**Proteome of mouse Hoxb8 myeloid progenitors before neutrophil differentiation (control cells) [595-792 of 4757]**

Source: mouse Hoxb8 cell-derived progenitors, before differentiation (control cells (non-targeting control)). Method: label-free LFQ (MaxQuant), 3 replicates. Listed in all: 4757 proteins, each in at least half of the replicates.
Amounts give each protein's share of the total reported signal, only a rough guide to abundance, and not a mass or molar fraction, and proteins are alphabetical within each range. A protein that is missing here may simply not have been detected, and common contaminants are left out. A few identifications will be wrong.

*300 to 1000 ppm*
Actl6a
Ak2
Aprt
Arhgef2
Arpc3
Bzw1
Capza2
Casp3
Cd63
Cox6b1
Cst7
Dcps
Ddx17
Dhx15
Dnph1
Dstn
Eif3b
Eif3k
Eprs1
Eral1
Ewsr1
Farsa
Gstp1/Gstp2
Hist2h2aa1/H2ac20
Hprt1
Hsd17b12
Irag2
Isyna1
Kpna2
Lrpprc
Lyar
M6pr
Ncf2
Nolc1
Ostf1
Plcg2
Psmb4
Psmc1
Psmd11
Raly
Rpl29
Rpl36a
Rrbp1
Samhd1
Sf3b3
Slc3a2
Snrpd2
Snrpg
Ssr1
Strap
Tecr
Timm13
Tsnax
Ubap2
Vdac3
Ybx3

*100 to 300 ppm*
Acadl
Acp1
Actn4
Adgrg3
Adsl
Aimp1
Aimp2
Aldh9a1
Anxa5
Ass1
Atp1b3
Atp5mf
Atp6v1a
Atp6v1h
B2m
Bid
Bri3bp
Bzw2
Cab39
Cat
Cd34
Cdk1
Chd4
Clk3
Clns1a
Copb1
Cpsf2
Cpsf6
Crnkl1
Ddx39a
Ddx6
Dek
Dhfr
Dld
Dlst
Dnajc8
Dynlrb1
Eci1
Edf1
Eftud2
Eif3h
Eif3l
Eif5
Elob
Ethe1
Ezr
Farsb
Fen1
Glud1
Gmfg
Gnb1
Gng12
Gspt1
Gusb
Gyg1
Habp2
Hadh
Hadha
Hdac1
Hdhd2
Hdlbp
Hmgcs1
Idh3b
Idi1
Ifitm3
Ilf2
Immt
Lig1
Lsm3
Luc7l2
Mapk14
Mlec
Mrpl12
Mrpl46
Mrps27
Nans
Nhp2
Nop2
Npm3
Nsun2
Nutf2
Oat
Pafah1b2
Papss2
Parp1
Pdhb
Pgls
Plin3
Pnn
Por
Prdx3
Prpf4
Prpf8
Psmb7
Psmc2
Psmc4
Psmd12
Psmd4
Psmd6
Psmg3
Pus10
Rab5c
Rangap1
Rars1
Rbm39
Rhog
Rnpep
Rpa3
Rpl22l1
Ruvbl2
Sepsecs
Septin7
Sf3a1
Sf3b6
Sfxn1
Siglec5
Skp1
Slc38a2
Smarcc1
Snw1
Sptbn1
Srp14
Srsf10
Ssrp1
Supt16h
Tcea1
Tln2
Top1
Top2b
Tpd52l2
Tra2b
Trap1
Ttf2
Txnl1
Uba2
Ubap2l
Ube2k
Uchl5
Uqcrb
Vps35
Xpo5
Yars1